Equus caballus CHD4, chromodomain helicase DNA binding protein 4

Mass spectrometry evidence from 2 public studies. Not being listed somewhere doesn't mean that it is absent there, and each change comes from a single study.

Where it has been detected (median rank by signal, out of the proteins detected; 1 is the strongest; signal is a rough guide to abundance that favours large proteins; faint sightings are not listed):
  superficial digital flexor tendon	no. 2400 of 4600 (1 study)
  deep digital flexor tendon	no. 2500 of 3900 (1 study)
  right atrium	no. 2800 of 4800 (1 study)
  right ventricle	no. 2800 of 4600 (1 study)
  left atrium	no. 2900 of 4500 (1 study)
  left ventricle	no. 3000 of 4500 (1 study)